Human HCT116 colorectal carcinoma cells treated with Melissa officinalis (lemon balm) hot water extract versus vehicle

Lemon balm (Melissa officinalis) is a herb used in teas, and a hot water extract of it kills colorectal cancer cells in culture. HCT116 colorectal carcinoma cells were exposed to 375 µg/mL of the freeze-dried extract or to vehicle for 48 hours. Whole-cell proteomes were then compared by tandem mass tag LC-MS/MS. The extract is a complex plant mixture, so the changes cannot be attributed to any single compound.

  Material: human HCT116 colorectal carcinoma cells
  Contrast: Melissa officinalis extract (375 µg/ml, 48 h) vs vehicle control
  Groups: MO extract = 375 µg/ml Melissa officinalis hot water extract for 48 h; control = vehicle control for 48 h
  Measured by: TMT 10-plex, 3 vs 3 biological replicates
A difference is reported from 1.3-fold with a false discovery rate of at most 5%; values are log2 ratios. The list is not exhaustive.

Of 2853 proteins tested, 18 were higher and 18 lower in “MO extract” than in “control”.

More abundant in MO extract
HMGCS1: +0.8, 3/3 agree; ALDH1A3: +0.6, 3/3 agree; FTH1: +0.6, 3/3 agree; GCLC: +0.6, 3/3 agree; HMOX1: +0.6, 3/3 agree; FDFT1: +0.5, 3/3 agree; GCLM: +0.5, 3/3 agree; G6PD: +0.5, 3/3 agree; DHCR7: +0.5, 3/3 agree.
SCARB1: +0.5, 3/3 agree; GDF15: +0.5, 3/3 agree; DHCR24: +0.5, 3/3 agree; COQ5: +0.4, 3/3 agree; POTEJ: +0.4, 3/3 agree; AK4: +0.4, 3/3 agree; ALDOA: +0.4, 3/3 agree; HPCAL1: +0.4, 3/3 agree; PLD3: +0.4, 3/3 agree.

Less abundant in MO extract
PPAT: -0.7, 3/3 agree; SDHB: -0.7, 3/3 agree; NDUFS7: -0.7, 3/3 agree; NDUFA11: -0.6, 3/3 agree; NDUFB8: -0.5, 3/3 agree; NDUFB3: -0.5, 3/3 agree; ABCE1: -0.5, 3/3 agree; NDUFV1: -0.5, 3/3 agree; NDUFB4: -0.5, 3/3 agree; NDUFA2: -0.5, 3/3 agree; GPX1: -0.5, 3/3 agree; H1-2: -0.5, 3/3 agree; NDUFC1: -0.5, 3/3 agree; H1-10: -0.4, 3/3 agree; MRPS10: -0.4, 3/3 agree; SDHA: -0.4, 3/3 agree; H2AC14/H2AC12/H2AJ/…: -0.4, 3/3 agree; FECH: -0.4, 3/3 agree.

Several targets of the oxidative-stress regulator NRF2 rise together: HMOX1, the two glutamate–cysteine ligase subunits GCLC and GCLM, G6PD and ferritin heavy chain. Cholesterol-synthesis enzymes (HMGCS1, FDFT1, DHCR7, DHCR24) also rise. On the lower side, subunits of respiratory complex I (NDUFS7, NDUFV1, NDUFA11, NDUFB8 and others) and complex II (SDHA, SDHB) fall, along with glutathione peroxidase GPX1; the changes are modest, all under two-fold.